Serum metabolites of children in Burkina Faso during Plasmodium falciparum infection, negative-ion reversed-phase LC-MS

This serum was drawn from children in rural Burkina Faso once they had developed blood-stage Plasmodium falciparum infection, after an earlier uninfected visit. Acidic small molecules in the serum extract were profiled by reversed-phase LC-MS/MS in negative ion mode on an untargeted platform.

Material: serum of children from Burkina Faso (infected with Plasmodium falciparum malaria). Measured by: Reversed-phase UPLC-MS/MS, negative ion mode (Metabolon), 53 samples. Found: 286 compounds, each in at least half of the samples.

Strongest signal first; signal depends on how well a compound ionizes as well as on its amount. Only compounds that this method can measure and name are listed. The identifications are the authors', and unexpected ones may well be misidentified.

Palmitic acid
Oleic acid or Vaccenic acid
Stearic acid
Linoleic acid
p-Cresol sulfate
Arachidonic acid
Uric acid
Sulfate (tentative)
1,5-Anhydroglucitol
Palmitoleic acid
Myristic acid
Phenol sulfate
Histidine
4-Methyl-2-oxopentanoic acid
Glycochenodeoxycholic acid
Pyroglutamic acid
Hippuric acid
Malic acid
FA 18:3
4-Vinylphenol sulfate
12-HETE
FA 17:0
Indoxyl sulfate
3-Methyl-2-oxopentanoic acid
Glycocholic acid
FA 20:1
FA 20:3
Uridine
Hypoxanthine
FA 20:0
DHA
FA 20:2
Aconitic acid
Phenylacetylglutamine
2-Hydroxypalmitic acid
Octadecenedioic acid
FA 22:5
Oxalic acid
2,6-Dihydroxybenzoic acid
FA 10:0
4-Methylcatechol sulfate
Catechol sulfate
FA 14:1
3-Methyl-2-oxobutanoic acid
FA 22:4
FA 8:0
FA 17:1
Pseudouridine
3-(4-Hydroxyphenyl)lactic acid
Glycolithocholic acid sulfate (tentative)
12-HHTrE
Indolepropionic acid
Benzoic acid
CMPF (tentative)
Fibrinopeptide B (1-11) (tentative)
Indolelactic acid
FA 14:2 (tentative)
2-Hydroxystearic acid
3-Phenylpropanoic acid
Taurochenodeoxycholic acid
N-Acetylthreonine
Glycocholenic acid sulfate (tentative)
FA 6:0
Isovaleric acid
EPA
Nonadecanoic acid
FA 10:1 (tentative)
Indoleacetic acid
Glycerol
Pantothenic acid
3-Hydroxyisovaleric acid
5,6-Dihydrouridine
7alpha-Hydroxy-3-oxo-4-cholestenoic acid
13-HODE or 9-HODE
FA 16:2
Valeric acid
3-Hydroxyoleic acid (tentative)
Thromboxane B2
CMPF
2-Hydroxydecanoic acid
Guaiacol sulfate
FA 11:1
FA 12:1
Taurocholic acid
2,3-Dihydroxy-5-methylthio-4-pentenoic acid (tentative)
Cholic acid
Glycochenodeoxycholic acid 3-sulfate
Inosine
FA 7:0
o-Cresol sulfate
FA 22:1
DHEA sulfate
Octadecadienedioic acid (tentative)
FA 12:2 (tentative)
Fibrinopeptide A, des-ala(1) (tentative)
Glu-Gly-Asn-Val (tentative)
N-delta-Acetylornithine
N-Acetylaspartic acid
Tartronic acid
4-Pyridoxic acid
3-Hydroxydecanoic acid
Phenyllactic acid
Glycoursodeoxycholic acid
N-Formylmethionine
Glycodeoxycholic acid 3-sulfate
Hydroxy-CMPF (tentative)
3-Hydroxyoctanoic acid
N-Acetyltaurine
4-Vinylguaiacol sulfate
O-Sulfotyrosine
Glycomuricholic acid (tentative)
N-Acetylmethionine
Hexadecanedioic acid
4-Hydroxyhippuric acid
Pregnenetriol disulfate (tentative)
3-Hydroxypyridine sulfate
Fibrinopeptide B (1-12) (tentative)
Pregnenediol sulfate (tentative)
4-Ethylphenyl sulfate
Fibrinopeptide B (1-13) (tentative)
Androstenediol disulfate
Octadecanedioic acid
3-Hydroxydodecanoic acid
6-Hydroxyindole sulfate
16alpha-Hydroxy-DHEA 3-sulfate
14-HDoHE or 17-HDoHE
N-Acetyl-beta-alanine
Fibrinopeptide A (2-15) (tentative)
Cortisol
3-Hydroxy-2-ethylpropionic acid
S-Methylcysteine
2-Hydroxyisocaproic acid
9,10-DiHOME
3beta,7alpha-Dihydroxy-5-cholestenoic acid
Taurolithocholic acid 3-sulfate
3-Methylcatechol sulfate
Cinnamoylglycine
2-Naphthol sulfate
Stearidonic acid
5-Methyluridine
Taurocholenate sulfate (tentative)
6-Oxopiperidine-2-carboxylic acid
2-Methylcitric acid or Homocitric acid
FA 20:1;DC (tentative)
FA 22:2
2-Hydroxy-3-methylvaleric acid
6-Bromotryptophan
Eicosanedioic acid
4-Allylphenol sulfate
FA 16:1;DC (tentative)
3beta-Hydroxy-5-cholestenoic acid
gamma-CEHC
Pregnenetriol sulfate (tentative)
3-Hydroxyhippuric acid
N6-Acetyllysine
Azelaic acid
2-Hydroxynervonic acid (tentative)
Thyroxine
2,3-Dihydroxy-2-methylbutyric acid
Lithocholic acid sulfate
3-Hydroxyhexanoic acid
Fibrinopeptide A (5-16) (tentative)
Tetradecanedioic acid
4-Acetamidobutanoic acid
Glycochenodeoxycholic acid glucuronide
Propionylglycine
5alpha-Pregnane-3beta,20alpha-diol disulfate
Isoleucylglycine
Pregnenolone sulfate
Dodecanedioic acid
Glycohyocholic acid
12,13-DiHOME
Glycolithocholic acid
Tauromuricholic acid
Dopamine 3-O-sulfate
C-Glycosyltryptophan
1-Carboxyethylphenylalanine
4-Hydroxyphenylpyruvic acid
2-Hydroxyoctanoic acid
2'-Deoxyuridine
N-Acetyl-2-aminooctanoic acid (tentative)
Vanillylmandelic acid
Fibrinopeptide A (3-16) (tentative)
N-Acetylcarnosine
N-Palmitoylserine
Tridecenedioic acid (tentative)
Androsterone sulfate
Methyl glucopyranoside
Methylnaphthyl sulfate (tentative)
3-(3-Hydroxyphenyl)propionic acid
Kynurenic acid
Phenylacetic acid
p-Cresol glucuronide (tentative)
Valylglycine
4-Methylguaiacol sulfate
3-Methoxycatechol sulfate
N-Acetylphenylalanine
FA 12:1;DC (tentative)
Dihydrothymine
N-Acetylvaline
N-Palmitoylglycine
Cortisone
4-Hydroxyphenylacetic acid
Acisoga
LPG 16:0 (tentative)
2,4-Dimethylphenol sulfate or 2,5-Dimethylphenol sulfate
1-Carboxyethylvaline
Hydroquinone sulfate
N-Acetylisoleucine
8-Hydroxyoctanoic acid
2-Hydroxyfluorene sulfate
gamma-Glutamylvaline
Taurochenodeoxycholic acid 3-sulfate
Isobutyrylglycine
gamma-Glutamyltyrosine
Oleoyl ethanolamide
2-Aminoadipic acid
N-Acetylleucine
Tetradecadienedioic acid (tentative)
4-Hydroxycoumarin
LPG 18:2 (tentative)
Isoursodeoxycholic acid
2-Furoylglycine
21-Hydroxypregnenolone disulfate
beta-Citrylglutamic acid
4-Acetylphenol sulfate
2-Hydroxyhexanoic acid
Eugenol sulfate
2-Aminophenol sulfate
Isoeugenol sulfate
Isovalerylglycine
Tyramine O-sulfate
N-Oleoylserine
N6-Carbamoylthreonyladenosine
N2,N5-Diacetylornithine
LPG 18:0
Undecanedioic acid
N-Formylanthranilic acid
Vanillactic acid
Xanthosine
N-Acetyltyrosine
2'-O-Methyluridine
N6-Succinyladenosine
Androstenediol monosulfate
N-Stearoylserine (tentative)
Hexanoylglutamine
1-Carboxyethylleucine
Indolepropionylglycine
Taurodeoxycholic acid 3-sulfate
7-Hydroxyindole sulfate
N-Formylphenylalanine
N-Acetylaspartylglutamic acid
Dihydrouracil
N-Stearoyltaurine
Dopamine 4-sulfate
N-Linoleoylserine (tentative)
Pyrraline
5alpha-Pregnane-3beta,20alpha-diol monosulfate
N4-Acetylcytidine
Fibrinopeptide A (tentative)
5-Hydroxyhexanoic acid
3-(3-Amino-3-carboxypropyl)uridine (tentative)
N-Linoleoyltaurine (tentative)
Indole-3-carboxylic acid
5-Hydroxyindoleacetic acid
4-Hydroxyphenylacetylglutamine
S-Adenosylhomocysteine
2-Ethylphenyl sulfate
3beta-Hydroxy-5-cholenoic acid
Syringol sulfate
1-Carboxyethylisoleucine
1-Carboxyethyltyrosine
Homovanillic acid
Methyl 4-hydroxybenzoate sulfate
Tetrahydrocortisol sulfate
Salicyluric acid glucuronide (tentative)
1-Hydroxy-2-naphthoic acid
3-Acetylphenol sulfate
Phenylacetylglutamic acid
3-Methoxytyramine sulfate
Hexanoylglycine
Corticosterone
Tauroursodeoxycholic acid
Threonylphenylalanine
5-Hydroxyindole sulfate
Phenol glucuronide

Long-chain free fatty acids dominate, with palmitic, oleic, stearic and linoleic acids at the top. Microbial and dietary conjugates such as p-cresol sulfate and hippuric acid, uric acid and glycine-conjugated bile acids follow.